## AGAP1 (Arf-GAP with GTPase, ANK repeat and PH domain-containing protein 1) in Homo sapiens

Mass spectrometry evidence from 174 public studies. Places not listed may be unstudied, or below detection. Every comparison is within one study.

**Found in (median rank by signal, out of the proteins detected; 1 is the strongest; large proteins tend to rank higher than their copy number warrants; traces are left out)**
dental pulp stem cells: rank 700 of 4400 (1 study)
CA1 region of hippocampus: rank 1500 of 5300 (1 study)
prefrontal cortex: rank 1900 of 8500 (1 study)
NCI-H660 cells: rank 2100 of 9500 (1 study)
perirhinal cortex: rank 1600 of 4900 (1 study)
entorhinal cortex: rank 1600 of 4800 (1 study)
induced neurons: rank 2100 of 7600 (3 studies, 1800 to 2800)
frontal cortex: rank 1700 of 5100 (2 studies, 1300 to 2200)
temporal cortex: rank 1700 of 4800 (2 studies)
cortical organoids: rank 1800 of 5400 (2 studies, 1600 to 2000)
white matter: rank 1800 of 5200 (2 studies, 1600 to 2100)
SW1463 cells: rank 2400 of 8600 (1 study)
iPSC-derived neurons: rank 2200 of 6900 (5 studies, 1800 to 2700)
frontal lobe: rank 1500 of 3000 (1 study)
D283 Med cells: rank 2800 of 9600 (1 study)
temporal lobe: rank 1800 of 3800 (1 study)
iPSC-derived neuronal cells: rank 2500 of 7600 (1 study)
1321N1 cells: rank 3100 of 11000 (1 study)
iPSC-derived neural cells: rank 2800 of 8300 (1 study)
brain: rank 2100 of 4700 (3 studies, 2100 to 4100)
cortical plate: rank 1600 of 2600 (1 study)
diffuse intrinsic pontine glioma cells: rank 2100 of 4100 (1 study)
iPSC-derived dopaminergic neurons: rank 3000 of 8800 (1 study)
enteroids: rank 2700 of 6300 (1 study)
hippocampus: rank 2400 of 4800 (3 studies, 1600 to 2600)
brain organoids (Homo sapiens with Oropouche virus): rank 2500 of 5200 (1 study)
brainstem: rank 2200 of 4000 (1 study)
SK-MEL-28 cells: rank 3700 of 11000 (1 study)
medulloblastoma tumor: rank 3200 of 8300 (1 study)
middle temporal gyrus: rank 2000 of 3200 (1 study)
substantia nigra: rank 2500 of 5000 (2 studies, 1900 to 3200)
cerebellum: rank 2100 of 3500 (2 studies, 1900 to 2400)
LS180 cells: rank 3800 of 11000 (1 study)
NALM-6 cells: rank 3400 of 8100 (1 study)
iPSC-derived midbrain dopaminergic neurons: rank 3100 of 6800 (2 studies, 2300 to 3900)
sensorimotor cortex: rank 2100 of 3200 (1 study)
blastocyst: rank 2800 of 5800 (1 study)
iPSC-derived cortical neurons: rank 2800 of 5500 (2 studies, 1400 to 4200)
patient-derived tumoroids: rank 3100 of 6600 (1 study)
premotor cortex: rank 2300 of 3700 (1 study)
dentate gyrus: rank 2700 of 4900 (1 study)
midbrain organoids: rank 2600 of 4400 (2 studies, 1600 to 3600)
intestinal epithelial cell monolayers: rank 3000 of 5500 (1 study)
Merkel cell carcinoma xenograft tumor (Homo sapiens with Mus musculus): rank 4300 of 11000 (1 study)
neural progenitor cells: rank 3600 of 7500 (2 studies, 3000 to 4300)
MDA-MB-231 cells: rank 2900 of 4700 (3 studies, 2600 to 6500)
cerebral organoids: rank 3700 of 7500 (3 studies, 1900 to 4800)
kidney tubulointerstitium: rank 3600 of 6800 (1 study)
medulloblastoma: rank 3900 of 7700 (2 studies, 3200 to 4500)
COR-L24 cells: rank 4100 of 8500 (1 study)
HCT116 cells: rank 4200 of 9000 (3 studies, 3400 to 5400)
cerebral cortex: rank 3400 of 5600 (3 studies, 3300 to 3800)
Ewing sarcoma xenograft tumors (Homo sapiens with Mus musculus): rank 3400 of 5600 (1 study)
PC-3 cells: rank 4000 of 7900 (2 studies, 3900 to 4200)
jejunal mucosa: rank 3600 of 6400 (1 study)
MIA PaCa-2 cells: rank 4200 of 8600 (1 study)
NB1 cells: rank 4200 of 8300 (2 studies, 3900 to 4400)
Ishikawa cells: rank 3800 of 6800 (1 study)
hippocampal graft (Homo sapiens with Mus musculus): rank 4100 of 7600 (1 study)
MDA-MB-468 cells: rank 4900 of 11000 (1 study)
K562 cells: rank 4200 of 7900 (6 studies, 3900 to 5500)
SUM159PT cells: rank 4000 of 7200 (1 study)
colorectal cancer organoids: rank 3800 of 6300 (2 studies, 3400 to 4200)
MRC-5 cells: rank 3700 of 5900 (1 study)
embryoid bodies: rank 4700 of 9500 (1 study)
SH-SY5Y cells: rank 4700 of 9400 (5 studies, 3900 to 6100)
skin tumor: rank 3900 of 6500 (1 study)
intestinal organoid monolayers (Homo sapiens with microbial community): rank 4000 of 6300 (1 study)
NCI-H929 cells: rank 4600 of 8500 (1 study)
KCNR cells: rank 4700 of 8700 (1 study)
Panc 10.05 cells: rank 3700 of 5500 (1 study)
HEK293T cells: rank 4600 of 8300 (6 studies, 3100 to 5500)
MRC-5 cells (Homo sapiens with Simian adenovirus Y25 with Severe acute respiratory syndrome coronavirus 2): rank 3900 of 5900 (1 study)
HAP1 cells: rank 4500 of 7800 (2 studies, 4200 to 4700)
SK-N-BE(2) cells: rank 4400 of 7600 (1 study)
embryonic stem cells: rank 4600 of 8000 (2 studies, 4500 to 4600)
kidney: rank 4100 of 6400 (1 study)
Flp-In T-REx 293 cells: rank 4700 of 8300 (1 study)
MM.1S cells: rank 4700 of 8300 (1 study)
foreskin fibroblasts: rank 4900 of 9000 (1 study)
kidney cortex: rank 4100 of 6200 (1 study)
HT-29 cells: rank 5000 of 9400 (2 studies, 4900 to 5200)
A2780 cells: rank 4500 of 7300 (1 study)
WM239A cells: rank 4500 of 7200 (1 study)
cultured cancer cells: rank 4800 of 8300 (1 study)
jejunal enteroids: rank 4300 of 6700 (1 study)
iPSC-derived midbrain progenitor cells: rank 4300 of 6700 (1 study)
A549 cells: rank 5000 of 8700 (2 studies, 4100 to 5800)
induced pluripotent stem cells: rank 5000 of 8800 (4 studies, 4600 to 5500)
DLD-1 cells: rank 4900 of 8100 (2 studies, 4500 to 5300)
synovial membrane: rank 4600 of 7000 (1 study)
HEK293 Flp-In cells: rank 5100 of 8400 (1 study)
PANC-1 cells: rank 5100 of 8400 (1 study)
MEL202 R625G-DEG cells: rank 5000 of 7900 (1 study)
mammary xenograft tumor (Homo sapiens with Mus musculus): rank 5000 of 8100 (1 study)
MEG-01 cells: rank 4800 of 7300 (2 studies, 4700 to 4900)
MCF-7 cells: rank 4900 of 7400 (3 studies, 4400 to 5100)
BT-20 cells: rank 5100 of 8100 (1 study)
cancer cell lines: rank 4900 of 7300 (1 study)
LNCaP cells: rank 5400 of 8800 (1 study)
Ewing sarcoma cells: rank 4900 of 7300 (1 study)
JJN-3 cells: rank 5300 of 8400 (1 study)
TT cells: rank 5200 of 8100 (1 study)
SW480 cells: rank 5500 of 8800 (2 studies, 5400 to 5600)
HEK293 cells: rank 5400 of 8200 (3 studies, 5300 to 5500)
A375 cells: rank 5500 of 8600 (2 studies, 5000 to 5900)
SNU-C5 cells (Homo sapiens with Escherichia coli): rank 5700 of 9100 (1 study)
SNU-C5 cells: rank 5300 of 8000 (1 study)
PSN1 cells: rank 5700 of 8900 (1 study)
MCF10A cells: rank 5500 of 8300 (2 studies, 4500 to 6500)
MAST109 cells: rank 5700 of 8700 (1 study)
HepG2 cells: rank 5600 of 8200 (5 studies, 620 to 5700)
glioblastoma: rank 5600 of 8300 (2 studies, 4500 to 6800)
colorectal tumor: rank 6200 of 10000 (1 study)
LP-1 cells: rank 5600 of 8100 (1 study)
iPSC-derived cardiomyocytes: rank 6600 of 11000 (1 study)
prostate cancer cells: rank 6200 of 9600 (1 study)
lymphoma cell lines: rank 6100 of 9100 (1 study)
kidney tubular epithelial cells: rank 6200 of 9200 (1 study)

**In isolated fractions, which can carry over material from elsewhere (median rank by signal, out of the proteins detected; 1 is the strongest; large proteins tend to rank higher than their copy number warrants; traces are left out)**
angular gyrus, sarkosyl-insoluble fraction: rank 1600 of 7500 (1 study)

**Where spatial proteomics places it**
nucleus: CFBE41o- cells
nucleus (UniProt gives cytoplasm): NCI-H1975 cells

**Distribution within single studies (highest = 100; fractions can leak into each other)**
biliary tract cancer cell lines 100, stomach cancer cell lines 93, bone cancer cell lines 90, large intestine cancer cell lines 79, down to haematopoietic and lymphoid cancer cell lines 40
SUM185PE cells 100, MDA-MB-453 cells 77, HCC1599 cells 77, HCC2157 cells 62, down to HCC1937 cells 39
COR-L24 cells 100, TT cells 50, SU.86.86 cells 7

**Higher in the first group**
adrenal gland tissue from children; adrenocortical tumour vs normal adrenal tissue: 1.5-fold (n=32)
10-week cortical organoids differentiated from human induced pluripotent stem cells vs human induced pluripotent stem cells (UCLiOO017-A-1 line); cortical organoids (IDMA medium) vs undifferentiated iPSCs: 38-fold (n=3)
10-week cortical organoids differentiated from human induced pluripotent stem cells vs human induced pluripotent stem cells (UCLiOO017-A-1 line); cortical organoids (BrainPhys medium) vs undifferentiated iPSCs: 27-fold (n=3)
human neural stem cells differentiated in culture for 14 days vs human neural stem cells in culture; 14 days of differentiation (PBS) vs undifferentiated: 2.1-fold (n=3)
human hiPSC-derived Ngn2-induced neurons vs human hiPSCs; Ngn2-induced neurons (18 days) vs hiPSCs: 18-fold (n=2)
H9 human embryonic stem cells differentiating into induced neurons by NGN2 induction; day 4 vs day 0 of neuronal differentiation: 1.5-fold (n=2)
H9 human embryonic stem cells differentiating into induced neurons by NGN2 induction; day 6 vs day 0 of neuronal differentiation: 1.6-fold (n=2)
H9 human embryonic stem cells differentiating into induced neurons by NGN2 induction; day 8 vs day 0 of neuronal differentiation: 1.5-fold (n=2)
H9 human embryonic stem cells differentiating into induced neurons by NGN2 induction; day 10 vs day 0 of neuronal differentiation: 1.6-fold (n=2)
H9 human embryonic stem cells differentiating into induced neurons by NGN2 induction; day 12 vs day 0 of neuronal differentiation: 1.8-fold (n=2)
human iPSC-derived NGN2-induced glial-free excitatory neurons (igNeurons) differentiated from iPSCs; 9 days of differentiation vs undifferentiated iPSCs: 3.5-fold (n=3)
human iPSC-derived NGN2-induced glial-free excitatory neurons (igNeurons) differentiated from iPSCs; day 40 neurons vs undifferentiated iPSCs: 7.2-fold (n=3)
human iPSC-derived cells carrying doxycycline-inducible NGN2, cultured feeder-free; day 7 of neuronal induction vs undifferentiated iPSCs: 5.1-fold (n=3)
human iPSC-derived cells carrying doxycycline-inducible NGN2, cultured feeder-free; day 14 of neuronal induction vs undifferentiated iPSCs: 5.5-fold (n=3)
human induced pluripotent stem cells 201B7 vs human dermal fibroblasts HDF1388 in culture; iPSC 201B7 vs parental dermal fibroblasts: quantified only in iPSC (n=3)
human KOLF2.1J iPSCs differentiated into neurons in culture; day 3 of neuronal differentiation vs undifferentiated iPSCs: 4.8-fold (n=5)
human KOLF2.1J iPSCs differentiated into neurons in culture; day 7 of neuronal differentiation vs undifferentiated iPSCs: 5.4-fold (n=5)
human KOLF2.1J iPSCs differentiated into neurons in culture; day 10 of neuronal differentiation vs undifferentiated iPSCs: 6.6-fold (n=5)
human KOLF2.1J iPSCs differentiated into neurons in culture; day 14 of neuronal differentiation vs undifferentiated iPSCs: 8.2-fold (n=5); this study has 2 more such comparisons
human MCF7 breast cancer cells; long-term estrogen deprivation vs parental regular medium: 3.6-fold (n=3)
human RD embryonal rhabdomyosarcoma cells; STAU1 knockdown vs control: 2.2-fold (n=3)
human SU-DHL-6 diffuse large B cell lymphoma cells; EZH2 inhibitor vs DMSO: 1.6-fold (n=4)

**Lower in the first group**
human clear cell renal cell carcinoma (ccRCC) cell line cells; STBD1 siRNA knockdown vs control siRNA: 1.5-fold (n=3)
intestinal biopsies (ileum or colon) from newly diagnosed, treatment-naive patients and healthy controls; Crohn's disease vs healthy control: 2.1-fold (n=67)
human Ff-I01 iPSCs differentiated into hepatocyte-like cells in 2D culture; day 4 of differentiation vs day 0 iPSCs: 1.8-fold (n=2)
human Ff-I01 iPSCs differentiated into hepatocyte-like cells in 2D culture; day 7 of differentiation vs day 0 iPSCs: 2.1-fold (n=3)
human Ff-I01 iPSCs differentiated into hepatocyte-like cells in 2D culture; day 9 of differentiation vs day 0 iPSCs: 1.9-fold (n=3)
human Ff-I01 iPSCs differentiated into hepatocyte-like cells in 2D culture; day 11 of differentiation vs day 0 iPSCs: 1.9-fold (n=3); this study has 3 more such comparisons
human jejunal enteroids derived from adult stem cells; apical-out suspension culture vs Matrigel culture, both in differentiation medium for 6 days: 2.1-fold (n=4)
human MCF7 breast cancer cells; STARD7 shRNA knockdown vs control shRNA: 2.4-fold (n=3)
human MDA-MB-231 triple-negative breast cancer cells; cisplatin-resistant vs cisplatin-sensitive: 1.5-fold (n=3)
human MDA-MB-231 triple-negative breast cancer cells; cisplatin-resistant vs cisplatin-sensitive: 1.6-fold (n=3)
human ReNcell neural stem cells differentiated into neurons; day 18 vs day 0 of neuronal induction, 3D culture: 1.8-fold (n=2)
human VCaP prostate cancer cells after 2 days in hormone-deprived medium; 1 nM R1881 for 28 h vs DMSO: 1.6-fold (n=3)

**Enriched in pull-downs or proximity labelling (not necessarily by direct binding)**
streptavidin pull-downs from human 16HBE bronchial epithelial cells; CAR-BirA BioID vs control construct: 23-fold (n=4)
streptavidin pull-downs of biotinylated proteins from CD9-knockout human A549 lung epithelial cells; CD9-TurboID vs cytosolic TurboID, 30 min biotin: quantified only in CD9 uninfected 30 min (n=3)
streptavidin pull-downs of biotinylated proteins from CD9-knockout human A549 lung epithelial cells; CD9-TurboID vs cytosolic TurboID, 240 min biotin: quantified only in CD9 uninfected 240 min (n=3)
streptavidin pull-downs from human Flp-In T-REx HEK293 cells expressing BirA* fusion proteins, treated with tetracycline and biotin; EPHB6-BirA*-FLAG pull-down vs YFP-BirA*-FLAG control: quantified only in EPHB6 bait (n=3)
NME1 pull-downs from human HEK293T cell lysate; oligo-pS94-NME1 bait vs unphosphorylated NME1 bait: quantified only in oligo-pS94-NME1 (n=4, technical repeats)
streptavidin pull-downs from human HEK293 T-REx cells expressing BirA*-FLAG fusions, induced with tetracycline and treated with biotin; EPHA2-BirA*-FLAG BioID vs YFP-BirA*-FLAG control: quantified only in EPHA2 BioID (n=3)

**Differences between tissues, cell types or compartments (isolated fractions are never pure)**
Homo sapiens A549 cells; late vs early endosomes, infected without amphotericin B: 1.7-fold lower (n=3)
cortical brain tissue of healthy adult humans; isolated cerebral vessels vs bulk cortical tissue: 3-fold lower (n=4)
human HEK293T cells expressing cleavable epitope-tagged REEP5; microsomes vs cell lysate: 1.4-fold lower (n=3)
Homo sapiens iPSC-derived cortical neurons; neurites vs somata, wild-type ZNF804A: 1.6-fold higher (n=5)

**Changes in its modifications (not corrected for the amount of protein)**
S339 phosphorylation (Q9UPQ3): human pluripotent stem cells differentiating into cerebral organoids; 4 days vs 0 min of differentiation: 1.6-fold higher (n=4)
S339 phosphorylation (Q9UPQ3): human pluripotent stem cells differentiating into cerebral organoids; 8 days vs 0 min of differentiation: 2.1-fold higher (n=4)
S422 phosphorylation (Q9UPQ3): human cardiac myocytes (HCM) in culture; 10% serum (10 min) vs untreated: 2.1-fold higher (n=4)
S422 phosphorylation (Q9UPQ3): human DLD-1 cells; 10% serum (10 min) vs untreated: 2.2-fold higher (n=4)
S422 phosphorylation (Q9UPQ3): human RPE-1 retinal pigment epithelial cells; DYRK1A(WT)-SFB overexpression vs parental: 2.1-fold lower (n=4)
S422 phosphorylation (Q9UPQ3): human RPE-1 retinal pigment epithelial cells; kinase-dead DYRK1A(K188R)-SFB vs wild-type DYRK1A-SFB overexpression: 2.2-fold higher (n=4)
S422 phosphorylation (Q9UPQ3): human skin-derived mast cells cultured from skin; SCF (8 min) vs untreated: 4.5-fold higher (n=3)
S422 phosphorylation (Q9UPQ3): human skin-derived mast cells cultured from skin; SCF (30 min) vs untreated: 7.4-fold higher (n=3)
S422 phosphorylation (Q9UPQ3): human skin-derived mast cells cultured from foreskin tissue; SCF (8 min) vs untreated: 4.5-fold higher (n=3)
S422 phosphorylation (Q9UPQ3): human skin-derived mast cells cultured from foreskin tissue; SCF (30 min) vs untreated: 7.4-fold higher (n=3)
S521 phosphorylation (Q9UPQ3): human 59M ovarian cancer cells; CT45 siRNA vs control siRNA, untreated: 2.2-fold lower (n=4)
S521 phosphorylation (Q9UPQ3): human DLD-1 cells; 10% serum (10 min) vs untreated: 2.6-fold lower (n=4)
S521 phosphorylation (Q9UPQ3): human OVCAR5 ovarian cancer cells; cisplatin for 24 h vs untreated, V5-CT45 cells: 2.1-fold lower (n=4)
S521 phosphorylation (Q9UPQ3): human RPE1 epithelial cells; DYRK1B-SFB overexpression (doxycycline, 36 h) vs DYRK1B control line: 1.5-fold higher (n=2)
S521 phosphorylation (Q9UPQ3): human RPE-1 retinal pigment epithelial cells; DYRK1A(WT)-SFB overexpression vs parental: 1.4-fold lower (n=4)
S521 phosphorylation (Q9UPQ3): human RPE-1 retinal pigment epithelial cells; kinase-dead DYRK1A(K188R)-SFB vs wild-type DYRK1A-SFB overexpression: 1.3-fold higher (n=4)
S521 phosphorylation (Q9UPQ3): differentiated human SGBS adipocytes at day 12; 2 µM rosiglitazone vs solvent control: 2.7-fold higher (n=4)
S521 phosphorylation (Q9UPQ3): differentiated human SGBS adipocytes at day 12 vs human SGBS preadipocytes; differentiated adipocytes (solvent) vs preadipocytes: 11-fold lower (n=4)
S521 phosphorylation (Q9UPQ3): human skin-derived mast cells cultured from skin; SCF (8 min) vs untreated: 2.4-fold lower (n=3)
S521 phosphorylation (Q9UPQ3): human skin-derived mast cells cultured from skin; SCF (30 min) vs untreated: 2.4-fold lower (n=3)
S521 phosphorylation (Q9UPQ3): human skin-derived mast cells cultured from foreskin tissue; SCF (8 min) vs untreated: 2.4-fold lower (n=3)
S521 phosphorylation (Q9UPQ3): human skin-derived mast cells cultured from foreskin tissue; SCF (30 min) vs untreated: 2.4-fold lower (n=3)
S521 phosphorylation (Q9UPQ3): human pluripotent stem cells differentiating into cerebral organoids; 4 days vs 0 min of differentiation: 1.4-fold higher (n=4)
S521 phosphorylation (Q9UPQ3): human pluripotent stem cells differentiating into cerebral organoids; 8 days vs 0 min of differentiation: 1.5-fold higher (n=4)
S60 phosphorylation (Q9UPQ3): human skin-derived mast cells cultured from skin; SCF (8 min) vs untreated: 2.1-fold lower (n=3)
S605 phosphorylation (Q9UPQ3): human cardiac myocytes (HCM) in culture; 10% serum (10 min) vs untreated: 4.3-fold higher (n=4)
S605 phosphorylation (Q9UPQ3): human DLD-1 cells; 10% serum (10 min) vs untreated: 20-fold higher (n=4)
S605 phosphorylation (Q9UPQ3): human HaCaT cells; 10% serum (10 min) vs untreated: 23-fold higher (n=4)
S605 phosphorylation (Q9UPQ3): human HepG2 cells; 10% serum (10 min) vs untreated: 4.5-fold higher (n=4)
S605 phosphorylation (Q9UPQ3): human MIA PaCa-2 cells; 10% serum (10 min) vs untreated: 9.4-fold higher (n=4)
S605 phosphorylation (Q9UPQ3): human ML-1 cells; 10% serum (10 min) vs untreated: 6.9-fold higher (n=4)
S605 phosphorylation (Q9UPQ3): human skin-derived mast cells cultured from skin; SCF (8 min) vs untreated: quantified only in SCF 8 min (n=3)
S605 phosphorylation (Q9UPQ3): human skin-derived mast cells cultured from skin; SCF (30 min) vs untreated: quantified only in SCF 30 min (n=3)
S605 phosphorylation (Q9UPQ3): human skin-derived mast cells cultured from foreskin tissue; SCF (8 min) vs untreated: quantified only in SCF 8 min (n=3)
S605 phosphorylation (Q9UPQ3): human skin-derived mast cells cultured from foreskin tissue; SCF (30 min) vs untreated: quantified only in SCF 30 min (n=3)
S605 phosphorylation (Q9UPQ3): human WM239a melanoma cells stably expressing BRAF V600E; trametinib (1 µM, 2 h) vs DMSO: 7.3-fold lower (n=4)
T300 phosphorylation (Q9UPQ3): human cardiac myocytes (HCM) in culture; 10% serum (10 min) vs untreated: 83-fold lower (n=4)
T303 phosphorylation (Q9UPQ3): human BT-474 cells; 10% serum (10 min) vs untreated: 2.6-fold lower (n=4)
T303 phosphorylation (Q9UPQ3): human cardiac myocytes (HCM) in culture; 10% serum (10 min) vs untreated: 4-fold lower (n=4)
T303 phosphorylation (Q9UPQ3): human DLD-1 cells; 10% serum (10 min) vs untreated: 7.3-fold lower (n=4)
T303 phosphorylation (Q9UPQ3): human pluripotent stem cells differentiating into cerebral organoids; 8 days vs 0 min of differentiation: 1.3-fold higher (n=4)
T836 phosphorylation (Q9UPQ3): human HCT116 cells; Salmonella infection (30 min) vs uninfected: 1.7-fold lower (n=3)
T836 phosphorylation (Q9UPQ3): human RPE1 epithelial cells; DYRK1B-SFB overexpression (doxycycline, 36 h) vs DYRK1B control line: 1.3-fold lower (n=2)
T836 phosphorylation (Q9UPQ3): human RPE-1 retinal pigment epithelial cells; DYRK1A(WT)-SFB overexpression vs parental: 1.6-fold lower (n=4)
T836 phosphorylation (Q9UPQ3): human RPE-1 retinal pigment epithelial cells; kinase-dead DYRK1A(K188R)-SFB vs wild-type DYRK1A-SFB overexpression: 1.5-fold higher (n=4)
T836 phosphorylation (Q9UPQ3): human pluripotent stem cells differentiating into cerebral organoids; 4 days vs 0 min of differentiation: 1.5-fold higher (n=4)
T836 phosphorylation (Q9UPQ3): human pluripotent stem cells differentiating into cerebral organoids; 8 days vs 0 min of differentiation: 1.6-fold higher (n=4)